**Ectonucleoside triphosphate diphosphohydrolase 8 (Entpd8), Mus musculus**

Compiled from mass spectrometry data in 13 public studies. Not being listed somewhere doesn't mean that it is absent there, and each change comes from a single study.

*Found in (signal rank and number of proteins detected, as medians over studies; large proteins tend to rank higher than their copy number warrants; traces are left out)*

* colon epithelial cells; no. 3700 of 5800 (2 studies, 2700 to 4700)
* liver; no. 4200 of 7300 (8 studies, middle half 3700 to 4700)

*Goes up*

* p62 T352A knock-in vs p62 wild type, both with hepatocyte Atg7 knockout — cytoplasmic fraction of livers from 3-month-old C57BL/6 mice — 3.8-fold

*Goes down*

* wild-type C. rodentium-attached cells (6 dpi) vs uninfected — EpCAM+ colonic epithelial cells sorted from distal colon of C57BL/6 mice — 1.4-fold (n=3)
* wild-type Citrobacter rodentium infection vs uninfected — intestinal epithelial cells isolated from the colon of mice — 1.3-fold (n=2)
* hepatocyte Tsc1 knockout with RagA GTP vs wild type — livers of adult female mice after 24 h fasting — 1.8-fold (n=4)